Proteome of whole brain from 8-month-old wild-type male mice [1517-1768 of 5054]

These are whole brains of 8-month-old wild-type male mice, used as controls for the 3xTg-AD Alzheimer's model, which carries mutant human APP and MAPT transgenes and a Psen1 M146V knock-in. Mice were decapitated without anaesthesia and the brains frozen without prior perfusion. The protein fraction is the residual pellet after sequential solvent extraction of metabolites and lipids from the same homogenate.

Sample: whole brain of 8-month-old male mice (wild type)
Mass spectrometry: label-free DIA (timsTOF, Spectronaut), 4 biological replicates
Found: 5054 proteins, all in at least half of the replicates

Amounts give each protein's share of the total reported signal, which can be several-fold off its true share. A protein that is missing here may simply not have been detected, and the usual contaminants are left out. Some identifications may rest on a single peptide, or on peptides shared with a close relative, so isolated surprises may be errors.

Tmed10 (Transmembrane emp24 domain-containing protein 10); 83 ppm
Tmx3 (Protein disulfide-isomerase TMX3); 83 ppm
Fgb (Fibrinogen beta chain); 83 ppm
Eif3b (Eukaryotic translation initiation factor 3 subunit B); 83 ppm
Cul1 (Cullin-1); 83 ppm
Arfgef3 (Brefeldin A-inhibited guanine nucleotide-exchange protein 3); 83 ppm
Setd7 (Histone-lysine N-methyltransferase SETD7); 83 ppm
C2cd2l (Phospholipid transfer protein C2CD2L); 83 ppm
Tecpr1 (Tectonin beta-propeller repeat-containing protein 1); 83 ppm
Sipa1l1 (Signal-induced proliferation-associated 1-like protein 1); 83 ppm
Coasy (Bifunctional coenzyme A synthase); 83 ppm
Dock3 (Dedicator of cytokinesis protein 3); 82 ppm
Akap12 (A-kinase anchor protein 12); 82 ppm
Cacna2d3 (Voltage-dependent calcium channel subunit alpha-2/delta-3); 82 ppm
Cat (Catalase); 82 ppm
Plpp3 (Phospholipid phosphatase 3); 82 ppm
Wdr77 (Methylosome protein WDR77); 82 ppm
Bpnt1 (3'(2'),5'-bisphosphate nucleotidase 1); 82 ppm
Chchd6 (MICOS complex subunit Mic25); 82 ppm
Atox1 (Copper transport protein ATOX1); 82 ppm
Khdrbs1 (KH domain-containing, RNA-binding, signal transduction-associated protein 1); 82 ppm
Nras (GTPase NRas); 82 ppm
Stub1 (E3 ubiquitin-protein ligase CHIP); 82 ppm
Clic4 (Chloride intracellular channel protein 4); 81 ppm
Cmas (N-acylneuraminate cytidylyltransferase); 81 ppm
Tmx4 (Thioredoxin-related transmembrane protein 4); 81 ppm
Gpx1 (Glutathione peroxidase 1); 81 ppm
Prmt1 (Protein arginine N-methyltransferase 1); 81 ppm
Hnrnpdl (Heterogeneous nuclear ribonucleoprotein D-like); 81 ppm
Snx4 (Sorting nexin-4); 81 ppm
Ajm1 (Apical junction component 1 homolog); 81 ppm
Sec23a (Protein transport protein Sec23A); 81 ppm
Stx7 (Syntaxin-7); 81 ppm
App (Amyloid-beta precursor protein); 81 ppm
Nucb1 (Nucleobindin-1); 81 ppm
Cuta (Protein CutA); 81 ppm
Gspt1 (Eukaryotic peptide chain release factor GTP-binding subunit ERF3A); 81 ppm
Adcy9 (Adenylate cyclase type 9); 81 ppm
Dbt (Lipoamide acyltransferase component of branched-chain alpha-keto acid dehydrogenase complex, mitochondrial); 81 ppm
Sik3 (Serine/threonine-protein kinase SIK3); 80 ppm
Numa1 (Nuclear mitotic apparatus protein 1); 80 ppm
Rpl22 (Large ribosomal subunit protein eL22); 80 ppm
Ppp1r12a (Protein phosphatase 1 regulatory subunit 12A); 80 ppm
Sms (Spermine synthase); 80 ppm
Atad1 (Outer mitochondrial transmembrane helix translocase); 80 ppm
Tpd52 (Tumor protein D52); 80 ppm
Cops5 (COP9 signalosome complex subunit 5); 80 ppm
Vps52 (Vacuolar protein sorting-associated protein 52 homolog); 80 ppm
Fech (Ferrochelatase, mitochondrial); 80 ppm
Psmc4 (26S proteasome regulatory subunit 6B); 80 ppm
Lypla2 (Acyl-protein thioesterase 2); 80 ppm
Gapvd1 (GTPase-activating protein and VPS9 domain-containing protein 1); 80 ppm
Dpp10 (Inactive dipeptidyl peptidase 10); 80 ppm
Chp1 (Calcineurin B homologous protein 1); 80 ppm
Atg7 (Ubiquitin-like modifier-activating enzyme ATG7); 80 ppm
Afdn (Afadin); 79 ppm
Neo1 (Neogenin); 79 ppm
Serpinb6 (Serpin B6); 79 ppm
Rcn2 (Reticulocalbin-2); 79 ppm
Cyth2 (Cytohesin-2); 79 ppm
Anxa3 (Annexin A3); 79 ppm
Blvrb (Flavin reductase (NADPH)); 79 ppm
Ttr (Transthyretin); 79 ppm
Eif3f (Eukaryotic translation initiation factor 3 subunit F); 79 ppm
Eif4g2 (Eukaryotic translation initiation factor 4 gamma 2); 79 ppm
Ptgr2 (Prostaglandin reductase 2); 79 ppm
Plcl1 (Inactive phospholipase C-like protein 1); 79 ppm
Ca1 (Carbonic anhydrase 1); 79 ppm
Zc2hc1a (Zinc finger C2HC domain-containing protein 1A); 79 ppm
Prkcd (Protein kinase C delta type); 78 ppm
Gstz1 (Maleylacetoacetate isomerase); 78 ppm
Slc4a1 (Band 3 anion transport protein); 78 ppm
Mccc2 (Methylcrotonoyl-CoA carboxylase beta chain, mitochondrial); 78 ppm
Lrrc40 (Leucine-rich repeat-containing protein 40); 78 ppm
Stxbp5l (Syntaxin-binding protein 5-like); 78 ppm
Cttnbp2 (Cortactin-binding protein 2); 78 ppm
Osbp (Oxysterol-binding protein 1); 78 ppm
Ahnak (AHNAK nucleoprotein (desmoyokin)); 78 ppm
Wdr48 (WD repeat-containing protein 48); 78 ppm
Shroom2 (Protein Shroom2); 78 ppm
Fermt2 (Fermitin family homolog 2); 78 ppm
Apeh (Acylamino-acid-releasing enzyme); 78 ppm
Gpc1 (Glypican-1); 78 ppm
Ehd4 (EH domain-containing protein 4); 78 ppm
Mtx3 (Metaxin); 77 ppm
Wdr13 (WD repeat-containing protein 13); 77 ppm
Dctn3 (Dynactin subunit 3); 77 ppm
Esyt1 (Extended synaptotagmin-1); 77 ppm
Wasl (Actin nucleation-promoting factor WASL); 77 ppm
Psmd4 (26S proteasome non-ATPase regulatory subunit 4); 77 ppm
Pdxdc1 (Pyridoxal-dependent decarboxylase domain-containing protein 1); 77 ppm
Pcyox1 (Prenylcysteine oxidase 1); 77 ppm
Irgq (Immunity-related GTPase family Q protein); 77 ppm
Rpl5 (Large ribosomal subunit protein uL18); 77 ppm
Adap1 (ArfGAP with dual PH domains 1); 77 ppm
Aldh3a2 (Aldehyde dehydrogenase family 3 member A2); 77 ppm
Exoc8 (Exocyst complex component 8); 77 ppm
Oplah (5-oxoprolinase); 77 ppm
Adprh (ADP-ribosylhydrolase ARH1); 77 ppm
Srrm2 (Serine/arginine repetitive matrix protein 2); 77 ppm
Camk1 (Calcium/calmodulin-dependent protein kinase type 1); 77 ppm
Kalrn (Kalirin); 77 ppm
Exoc4 (Exocyst complex component 4); 77 ppm
Sec24c (Sec24-related gene family, member C (S. cerevisiae)); 76 ppm
Necab2 (N-terminal EF-hand calcium-binding protein 2); 76 ppm
Rps6ka2 (Ribosomal protein S6 kinase alpha-2); 76 ppm
Lrpap1 (Alpha-2-macroglobulin receptor-associated protein); 76 ppm
Tfam (Transcription factor A, mitochondrial); 76 ppm
Serpina1a/Serpina1c (Alpha-1-antitrypsin 1-1); 76 ppm
Calu (Calumenin); 76 ppm
Pfdn2 (Prefoldin subunit 2); 76 ppm
Erh (Enhancer of rudimentary homolog); 76 ppm
Hectd4 (HECT domain E3 ubiquitin protein ligase 4); 76 ppm
Ggt7 (Glutathione hydrolase 7); 76 ppm
Ralgapb (Ral GTPase-activating protein subunit beta); 76 ppm
Timm8a1 (Mitochondrial import inner membrane translocase subunit Tim8 A); 76 ppm
Gng4 (Guanine nucleotide-binding protein G(I)/G(S)/G(O) subunit gamma-4); 76 ppm
Map7d1 (MAP7 domain-containing protein 1); 76 ppm
Sh3glb1 (Endophilin-B1); 76 ppm
Mark2 (Serine/threonine-protein kinase MARK2); 76 ppm
Lman2 (Vesicular integral-membrane protein VIP36); 76 ppm
Sec14l2 (SEC14-like protein 2); 76 ppm
Hdhd3 (Haloacid dehalogenase-like hydrolase domain-containing protein 3); 75 ppm
Abcd2 (ATP-binding cassette sub-family D member 2); 75 ppm
Mprip (Myosin phosphatase Rho-interacting protein); 75 ppm
Mtdh (Protein LYRIC); 75 ppm
Qars1 (Glutamine--tRNA ligase); 75 ppm
Slc4a10 (Sodium-driven chloride bicarbonate exchanger); 75 ppm
Daam2 (Disheveled-associated activator of morphogenesis 2); 75 ppm
Acot11 (Acyl-coenzyme A thioesterase 11); 75 ppm
Ube2k (Ubiquitin-conjugating enzyme E2 K); 75 ppm
Dip2a (Disco-interacting protein 2 homolog A); 75 ppm
Gas7 (Growth arrest-specific protein 7); 75 ppm
Camkk1 (Calcium/calmodulin-dependent protein kinase kinase 1); 75 ppm
Set (Protein SET); 75 ppm
Psmd7 (26S proteasome non-ATPase regulatory subunit 7); 74 ppm
Rps20 (Small ribosomal subunit protein uS10); 74 ppm
Cab39 (Calcium-binding protein 39); 74 ppm
Copg1 (Coatomer subunit gamma-1); 74 ppm
Aldh1b1 (Aldehyde dehydrogenase X, mitochondrial); 74 ppm
Grm5 (Metabotropic glutamate receptor 5); 74 ppm
Nedd4 (E3 ubiquitin-protein ligase NEDD4); 74 ppm
Slc44a1 (Choline transporter-like protein 1); 74 ppm
Top2b (DNA topoisomerase 2-beta); 74 ppm
Lypla1 (Acyl-protein thioesterase 1); 74 ppm
Eif3e (Eukaryotic translation initiation factor 3 subunit E); 73 ppm
Usp15 (Ubiquitin carboxyl-terminal hydrolase 15); 73 ppm
Cpne1 (Copine-1); 73 ppm
Fxr1 (RNA-binding protein FXR1); 73 ppm
Rpl23 (Large ribosomal subunit protein uL14); 73 ppm
Arsb (Arylsulfatase B); 73 ppm
Sh3bgrl3 (SH3 domain-binding glutamic acid-rich-like protein 3); 73 ppm
Clpp (ATP-dependent Clp protease proteolytic subunit, mitochondrial); 73 ppm
Gatd1 (Glutamine amidotransferase-like class 1 domain-containing protein 1); 73 ppm
Stxbp3 (Syntaxin-binding protein 3); 73 ppm
Sult4a1 (Sulfotransferase 4A1); 73 ppm
Gabbr2 (Gamma-aminobutyric acid type B receptor subunit 2); 73 ppm
Sh3bgrl (Adapter Sh3bgrl); 73 ppm
Gpx4 (Phospholipid hydroperoxide glutathione peroxidase GPX4); 73 ppm
Cops6 (COP9 signalosome complex subunit 6); 73 ppm
Txndc17 (Thioredoxin domain-containing protein 17); 73 ppm
Echdc1 (Ethylmalonyl-CoA decarboxylase); 73 ppm
Rap1gap2 (Rap1 GTPase-activating protein 2); 72 ppm
Hyi (Putative hydroxypyruvate isomerase); 72 ppm
Qki (KH domain-containing RNA-binding protein QKI); 72 ppm
Sh3gl1 (Endophilin-A2); 72 ppm
Hnrnpll (Heterogeneous nuclear ribonucleoprotein L-like); 72 ppm
Eif2s1 (Eukaryotic translation initiation factor 2 subunit 1); 72 ppm
Nlgn3 (Neuroligin-3); 72 ppm
Sh3gl3 (Endophilin-A3); 72 ppm
Snph (Syntaphilin); 72 ppm
Eif4h (Eukaryotic translation initiation factor 4H); 72 ppm
Scrn3 (Secernin-3); 72 ppm
Fam98b (Protein FAM98B); 72 ppm
Flnb (Filamin-B); 71 ppm
Fsd1 (Fibronectin type III and SPRY domain-containing protein 1); 71 ppm
Spag9 (C-Jun-amino-terminal kinase-interacting protein 4); 71 ppm
Nudt21 (Cleavage and polyadenylation specificity factor subunit 5); 71 ppm
Fam107b (Protein FAM107B); 71 ppm
Eps15 (Epidermal growth factor receptor substrate 15); 71 ppm
Ptprn2 (Receptor-type tyrosine-protein phosphatase N2); 71 ppm
Ecpas (Proteasome adapter and scaffold protein ECM29); 71 ppm
Sez6l2 (Seizure 6-like protein 2); 71 ppm
Mapk10 (Mitogen-activated protein kinase); 71 ppm
Actr10 (Actin-related protein 10); 71 ppm
Thnsl1 (Threonine synthase-like 1); 71 ppm
Clstn1 (Calsyntenin-1); 71 ppm
Pitrm1 (Presequence protease, mitochondrial); 71 ppm
Cacybp (Calcyclin-binding protein); 71 ppm
Fabp7 (Fatty acid-binding protein, brain); 71 ppm
Celf2 (CUGBP Elav-like family member 2); 71 ppm
Gsk3a (Glycogen synthase kinase-3 alpha); 71 ppm
Asns (Asparagine synthetase [glutamine-hydrolyzing]); 71 ppm
Plcd1 (1-phosphatidylinositol 4,5-bisphosphate phosphodiesterase delta-1); 71 ppm
Slc25a1 (Tricarboxylate transport protein, mitochondrial); 70 ppm
Exog (Nuclease EXOG, mitochondrial); 70 ppm
Uba6 (Ubiquitin-like modifier-activating enzyme 6); 70 ppm
Osbpl8 (Oxysterol-binding protein-related protein 8); 70 ppm
Pip4k2b (Phosphatidylinositol 5-phosphate 4-kinase type-2 beta); 70 ppm
Exoc5 (Exocyst complex component 5); 70 ppm
Twf2 (Twinfilin-2); 70 ppm
Tnc (Tenascin); 70 ppm
Usp24 (Ubiquitin carboxyl-terminal hydrolase 24); 70 ppm
Carmil1 (F-actin-uncapping protein LRRC16A); 70 ppm
Pnpo (Pyridoxine-5'-phosphate oxidase); 70 ppm
Rpl9 (Large ribosomal subunit protein uL6); 70 ppm
Dgkb (Diacylglycerol kinase beta); 70 ppm
Apex1 (DNA repair nuclease/redox regulator APEX1); 70 ppm
Arl8a (ADP-ribosylation factor-like protein 8A); 69 ppm
Timm10 (Mitochondrial import inner membrane translocase subunit Tim10); 69 ppm
Mug1 (Murinoglobulin-1); 69 ppm
Slk (STE20-like serine/threonine-protein kinase); 69 ppm
Rpl17 (Large ribosomal subunit protein uL22); 69 ppm
Tmem33 (Transmembrane protein 33); 69 ppm
Astn1 (Astrotactin-1); 69 ppm
Rpl11 (Large ribosomal subunit protein uL5); 69 ppm
Rpl8 (Large ribosomal subunit protein uL2); 69 ppm
Magi2 (Membrane-associated guanylate kinase, WW and PDZ domain-containing protein 2); 69 ppm
Usp4 (Ubiquitin carboxyl-terminal hydrolase 4); 69 ppm
Dock9 (Dedicator of cytokinesis protein 9); 69 ppm
Plaa (Phospholipase A-2-activating protein); 69 ppm
Snrpd2 (Small nuclear ribonucleoprotein Sm D2); 69 ppm
Mecp2 (Methyl-CpG-binding protein 2); 69 ppm
Mtco1 (Cytochrome c oxidase subunit 1); 69 ppm
Tsn (Translin); 69 ppm
Rangap1 (Ran GTPase-activating protein 1); 69 ppm
Gucy1a2 (Guanylate cyclase); 69 ppm
Carmil2 (Capping protein, Arp2/3 and myosin-I linker protein 2); 69 ppm
Paip1 (Polyadenylate-binding protein-interacting protein 1); 69 ppm
Rbbp9 (Serine hydrolase RBBP9); 68 ppm
Tubb1 (Tubulin beta-1 chain); 68 ppm
Prpf19 (Pre-mRNA-processing factor 19); 68 ppm
Eif2s3x (Eukaryotic translation initiation factor 2 subunit 3, X-linked); 68 ppm
Tsr2 (Pre-rRNA-processing protein TSR2 homolog); 68 ppm
Ablim1 (Actin-binding LIM protein 1); 68 ppm
Gpt (Alanine aminotransferase 1); 68 ppm
Glg1 (Golgi apparatus protein 1); 68 ppm
Stambp (STAM-binding protein); 68 ppm
Sort1 (Sortilin); 68 ppm
Cops8 (COP9 signalosome complex subunit 8); 68 ppm
Rabl6 (Rab-like protein 6); 68 ppm
Ccdc22 (Coiled-coil domain-containing protein 22); 68 ppm
Vps26a (Vacuolar protein sorting-associated protein 26A); 68 ppm
Nceh1 (Neutral cholesterol ester hydrolase 1); 68 ppm
Abcb8 (Mitochondrial potassium channel ATP-binding subunit); 67 ppm
Lcmt1 (Leucine carboxyl methyltransferase 1); 67 ppm
Psph (Phosphoserine phosphatase); 67 ppm
Crat (Carnitine O-acetyltransferase); 67 ppm
Ranbp2 (E3 SUMO-protein ligase RanBP2); 67 ppm
Synrg (Synergin gamma); 67 ppm
Wdfy3 (WD repeat and FYVE domain-containing protein 3); 67 ppm
Ubqln2 (Ubiquilin-2); 67 ppm